**TRIM3, Tripartite motif-containing protein 3 in Homo sapiens (entries 1 to 187 of 374)**

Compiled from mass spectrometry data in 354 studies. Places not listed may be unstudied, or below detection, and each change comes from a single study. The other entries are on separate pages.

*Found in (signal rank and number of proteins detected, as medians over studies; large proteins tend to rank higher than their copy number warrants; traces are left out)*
• CA1 region of hippocampus: no. 880 of 5300 (1 study)
• entorhinal cortex: no. 850 of 4800 (1 study)
• mammary xenograft tumor (Homo sapiens with Mus musculus): no. 1100 of 8100 (1 study)
• prefrontal cortex: no. 1200 of 8500 (1 study)
• perirhinal cortex: no. 1200 of 4900 (1 study)
• premotor cortex: no. 1100 of 3700 (1 study)
• SK-BR-3 cells: no. 1300 of 5600 (3 studies, 1300 to 1600)
• temporal cortex: no. 1300 of 4800 (2 studies, 1100 to 1500)
• cerebellum: no. 1200 of 3700 (5 studies, 880 to 1600)
• substantia nigra: no. 1400 of 5000 (2 studies)
• iPSC-derived neurons: no. 1600 of 6900 (5 studies, 1100 to 2600)
• induced neurons: no. 1600 of 5900 (5 studies, 1000 to 3400)
• hippocampal graft (Homo sapiens with Mus musculus): no. 1800 of 7600 (1 study)
• 1321N1 cells: no. 2200 of 11000 (1 study)
• SK-MEL-28 cells: no. 2200 of 11000 (1 study)
• hippocampus: no. 1400 of 4200 (3 studies, 1300 to 1700)
• white matter: no. 1300 of 3600 (3 studies, 1300 to 1500)
• cerebral cortex: no. 1700 of 5500 (5 studies, 1300 to 2700)
• TIG-3 cells: no. 1900 of 6700 (1 study)
• jejunal enterocytes: no. 1800 of 6200 (1 study)
• dentate gyrus: no. 1700 of 4900 (1 study)
• fibroblasts (Homo sapiens with Murine respirovirus): no. 2100 of 7300 (1 study)
• frontal cortex: no. 1500 of 3500 (4 studies, 900 to 2400)
• temporal lobe: no. 1600 of 3800 (1 study)
• brainstem: no. 1700 of 4000 (1 study)
• MRC-5 cells: no. 2000 of 5900 (1 study)
• BT-474 cells: no. 2000 of 5800 (4 studies, 1400 to 2500)
• placenta barrier model: no. 2200 of 7000 (1 study)
• MRC-5 cells (Homo sapiens with Simian adenovirus Y25 with Severe acute respiratory syndrome coronavirus 2): no. 2100 of 5900 (1 study)
• jejunal enteroids: no. 2200 of 6700 (1 study)
• MFM223 and MDA-MB-231 cells: no. 2300 of 6900 (1 study)
• lung: no. 2500 of 8800 (3 studies, 2300 to 4500)
• HFFF-TERT fibroblasts (Homo sapiens with Human betaherpesvirus 5): no. 2300 of 7000 (2 studies, 1500 to 3100)
• 2-cell embryo: no. 2100 of 6100 (1 study)
• cortical organoids: no. 1900 of 4900 (4 studies, 1100 to 2200)
• middle temporal gyrus: no. 1600 of 3200 (1 study)
• trigeminal ganglion: no. 1400 of 2300 (1 study)
• Purkinje cells: no. 1700 of 3400 (1 study)
• DKFZ-BT40 cells: no. 2200 of 5600 (1 study)
• iPSC-derived cortical neurons: no. 2200 of 5500 (2 studies, 860 to 3400)
• parietal cortex: no. 1800 of 3700 (1 study)
• sensorimotor cortex: no. 1700 of 3200 (1 study)
• occipital cortex: no. 1800 of 3800 (1 study)
• LM3 cells: no. 2200 of 5300 (1 study)
• WI-38 cells: no. 1500 of 2500 (1 study)
• nasal mucosa: no. 1900 of 4000 (1 study)
• kidney: no. 2500 of 6400 (1 study)
• germinal vesicle oocytes: no. 2400 of 6000 (1 study)
• jejunal mucosa: no. 2500 of 6400 (1 study)
• mesenchymal stem cells: no. 2600 of 6900 (2 studies, 2500 to 2700)
• T47D cells: no. 2400 of 5700 (4 studies, 2200 to 2600)
• olfactory bulb: no. 1700 of 3000 (2 studies, 1400 to 2100)
• myoblasts: no. 1800 of 3400 (1 study)
• cardiac organoids: no. 2600 of 6600 (1 study)
• cerebral organoids: no. 2600 of 6800 (4 studies, 1800 to 4500)
• motor cortex: no. 1800 of 3000 (1 study)
• medulla oblongata: no. 1800 of 2900 (1 study)
• MEL202 R625G-DEG cells: no. 2900 of 7900 (1 study)
• ovarian tumor: no. 2700 of 6800 (2 studies, 500 to 5000)
• neurons: no. 2500 of 5800 (1 study)
• brain: no. 2300 of 4700 (5 studies, 1100 to 2800)
• fibroblasts: no. 2800 of 7000 (4 studies, 2200 to 4800)
• iPSC-derived neural cells: no. 3000 of 8300 (1 study)
• cancer-associated fibroblasts: no. 2800 of 6700 (2 studies, 2500 to 3000)
• MD55A3 cells: no. 3000 of 7700 (1 study)
• skin: no. 2500 of 5200 (1 study)
• fibroblasts (Homo sapiens with Human betaherpesvirus 5): no. 2900 of 6900 (1 study)
• kidney tubular epithelial cells: no. 3300 of 9200 (1 study)
• midbrain organoids: no. 2300 of 4400 (2 studies, 1400 to 3200)
• cardiac endothelial cells: no. 3200 of 8400 (1 study)
• EA.hy926 cells: no. 3100 of 7900 (2 studies, 1900 to 4400)
• iPSC-derived midbrain dopaminergic neurons: no. 2900 of 6800 (2 studies, 2600 to 3200)
• DKFZ-BT66 cells: no. 2700 of 5700 (1 study)
• kidney endothelial cells: no. 3300 of 8500 (1 study)
• glioblastoma tumor: no. 2000 of 3100 (1 study)
• lung endothelial cells: no. 3300 of 8500 (1 study)
• fibroblasts (Homo sapiens with human cytomegalovirus): no. 2900 of 6600 (1 study)
• synovial membrane: no. 3000 of 7000 (1 study)
• iPSC-derived dopaminergic neurons: no. 3400 of 8800 (1 study)
• medulloblastoma tumor: no. 3300 of 8300 (1 study)
• iPSC-derived retinal pigment epithelium: no. 3200 of 7600 (1 study)
• IMR-90 cells: no. 3200 of 7500 (1 study)
• blood outgrowth endothelial cells: no. 3400 of 8300 (1 study)
• HFFF-TERT fibroblasts: no. 3100 of 6900 (2 studies, 2500 to 3700)
• A549 cells (Homo sapiens with Influenza A virus): no. 3500 of 8800 (2 studies, 3400 to 3600)
• osteoblasts: no. 3100 of 7100 (1 study)
• bronchial epithelial cells: no. 2300 of 3700 (1 study)
• HT-1080 cells: no. 3400 of 8200 (3 studies, 3400 to 4300)
• mesangial cells: no. 3100 of 6800 (1 study)
• breast tumor: no. 2600 of 4900 (3 studies, 2500 to 2700)
• HFFF-TERT fibroblasts (Homo sapiens with Vaccinia virus): no. 3200 of 6900 (2 studies, 2500 to 3800)
• 1BR3-hTERT cells: no. 3300 of 7400 (1 study)
• pancreatic islets: no. 3200 of 6900 (1 study)
• double-positive cells: no. 2900 of 5800 (1 study)
• cholangiocytes: no. 3300 of 7500 (1 study)
• induced hepatocytes: no. 2900 of 5900 (1 study)
• myoblasts (Homo sapiens with Zika virus): no. 2200 of 3300 (1 study)
• kidney tubulointerstitium: no. 3200 of 6800 (1 study)
• glioblastoma: no. 3600 of 8300 (2 studies, 3500 to 3700)
• dermal fibroblasts: no. 3000 of 5800 (5 studies, 1500 to 3500)
• telencephalic organoids: no. 3000 of 5900 (1 study)
• medulloblastoma: no. 3500 of 7700 (2 studies, 3300 to 3600)
• SK-N-BE(2) cells: no. 3500 of 7600 (1 study)
• intestinal organoid monolayers (Homo sapiens with microbial community): no. 3200 of 6300 (1 study)
• colon: no. 3100 of 5800 (2 studies, 3000 to 3100)
• AsPC-1 cells: no. 3300 of 6700 (1 study)
• bone marrow mesenchymal stem cells: no. 3000 of 5500 (2 studies, 2700 to 3300)
• liver endothelial cells: no. 3700 of 8400 (1 study)
• prostate cancer cells: no. 4000 of 9600 (1 study)
• iPSC-derived neuronal cells: no. 3600 of 7600 (1 study)
• Mast97 cells: no. 3800 of 8700 (1 study)
• lentoid bodies: no. 3800 of 8700 (1 study)
• choroid plexus organoids: no. 3200 of 6300 (1 study)
• foreskin fibroblasts: no. 3900 of 9000 (1 study)
• HFFF-TERT fibroblasts (Homo sapiens with human cytomegalovirus): no. 3100 of 5800 (1 study)
• breast: no. 3100 of 5900 (1 study)
• brain endothelial cells: no. 3800 of 8500 (1 study)
• thoracic aorta: no. 3400 of 6800 (1 study)
• iPSC-derived astrocytes: no. 3400 of 6900 (2 studies, 3300 to 3600)
• synovial fibroblasts: no. 3200 of 6000 (1 study)
• ARPE-19 cells: no. 3800 of 8300 (1 study)
• high-grade glioma: no. 2900 of 4600 (1 study)
• pancreatic tumor: no. 3800 of 8200 (2 studies, 3200 to 4500)
• giant cell tumor of bone cells: no. 3600 of 7000 (1 study)
• SaOS-2 cells: no. 3100 of 5400 (2 studies, 2100 to 4200)
• aortic endothelial cells: no. 4000 of 8600 (1 study)
• colorectal tumor: no. 4300 of 10000 (1 study)
• MCF-7 cells: no. 3700 of 7400 (11 studies, middle half 2500 to 4200)
• MAST109 cells: no. 4100 of 8700 (1 study)
• HFFF2 cells: no. 3600 of 6700 (1 study)
• cardiac fibroblasts: no. 2700 of 3900 (1 study)
• KCNR cells: no. 4100 of 8700 (1 study)
• SNU-423 cells: no. 3600 of 6600 (1 study)
• dermal microvascular endothelial cells: no. 3500 of 6500 (1 study)
• SK-MEL-147 cells: no. 3900 of 8000 (1 study)
• A549-hACE2 cells (Homo sapiens with Severe acute respiratory syndrome coronavirus 2): no. 3600 of 6700 (1 study)
• bone marrow mesenchymal stromal cells: no. 3400 of 5800 (1 study)
• valve interstitial cells: no. 3900 of 7600 (1 study)
• LS180 cells: no. 4600 of 11000 (1 study)
• HFF-1 cells: no. 3800 of 7200 (2 studies, 3600 to 4000)
• pancreas: no. 3500 of 6300 (2 studies, 3300 to 3800)
• A549-hACE2 cells: no. 3600 of 6700 (1 study)
• HUVEC: no. 4100 of 8500 (3 studies, 4000 to 4300)
• melanoma: no. 3800 of 7400 (2 studies, 3200 to 4500)
• A549 cells (Homo sapiens with Simian adenovirus Y25 with Severe acute respiratory syndrome coronavirus 2): no. 3600 of 6400 (1 study)
• MCF7 and T47D cells: no. 3900 of 7400 (1 study)
• HFFF2 cells (Homo sapiens with Human betaherpesvirus 5): no. 3700 of 6800 (1 study)
• GAMG cells: no. 3900 of 7400 (1 study)
• Hs 578T cells: no. 3300 of 5500 (1 study)
• BJ-5ta cells: no. 3600 of 6400 (1 study)
• colorectal adenoma: no. 3600 of 6300 (2 studies, 3500 to 3700)
• BT-549 cells: no. 3500 of 5900 (2 studies, 2700 to 4300)
• endothelial colony forming cells: no. 4200 of 8300 (1 study)
• lung tumor: no. 3700 of 6600 (2 studies, 3600 to 3800)
• brain microvascular endothelial cells: no. 3300 of 5300 (3 studies, 2500 to 3400)
• Caco-2 cells: no. 3700 of 6300 (2 studies, 2400 to 5000)
• MDA-MB-231 cells: no. 3900 of 7000 (9 studies, middle half 3600 to 4800)
• A-498 cells: no. 4000 of 7400 (1 study)
• hTERT RPE-1 cells: no. 4100 of 7800 (2 studies, 2700 to 5500)
• kidney tubules: no. 3300 of 5000 (1 study)
• cultured adipocytes: no. 3600 of 6000 (1 study)
• SH-SY5Y cells: no. 4300 of 8400 (9 studies, middle half 3900 to 4500)
• PANC-1 cells: no. 4000 of 7200 (4 studies, 3500 to 5200)
• U-87 MG cells: no. 4200 of 7900 (2 studies, 3600 to 4700)
• monocyte-derived macrophages: no. 3300 of 5000 (2 studies, 2800 to 3900)
• keratinocytes: no. 3300 of 4900 (1 study)
• BLM cells: no. 4200 of 7700 (1 study)
• PC-3 cells: no. 4000 of 7200 (4 studies, 3600 to 4800)
• OV81.2 cells: no. 4000 of 7200 (1 study)
• SUM159PT cells: no. 3800 of 6400 (3 studies, 3800 to 4400)
• skeletal muscle: no. 3400 of 5100 (1 study)
• A549 cells: no. 4200 of 7700 (10 studies, middle half 3700 to 4700)
• astrocytes: no. 3600 of 5600 (1 study)
• iPSC-derived cardiomyocytes: no. 4500 of 8600 (2 studies, 4100 to 4900)
• liver sinusoidal endothelial cells: no. 4000 of 6800 (1 study)
• Calu-3 cells (Homo sapiens with Severe acute respiratory syndrome coronavirus 2): no. 4200 of 7400 (1 study)
• blastocyst: no. 3700 of 5800 (1 study)
• Hep3B2.1-7 cells: no. 4000 of 6600 (1 study)
• HFF-1 cells (Homo sapiens with Human betaherpesvirus 5): no. 3500 of 5100 (1 study)
• Huh7 cells: no. 4900 of 9800 (3 studies, 4700 to 5300)
• embryonic stem cells: no. 4700 of 9300 (2 studies, 4600 to 4900)
• A549-ACE2 cells: no. 3900 of 6300 (1 study)
• LNCaP cells: no. 4000 of 6600 (3 studies, 3700 to 4100)
• cancer cell lines: no. 4000 of 6600 (1 study)
• SW480 cells: no. 4700 of 8800 (2 studies, 4400 to 4900)
• induced pluripotent stem cells: no. 4400 of 8000 (5 studies, 4000 to 5800)
• OVCAR-3 cells: no. 4600 of 8700 (2 studies, 4400 to 4900)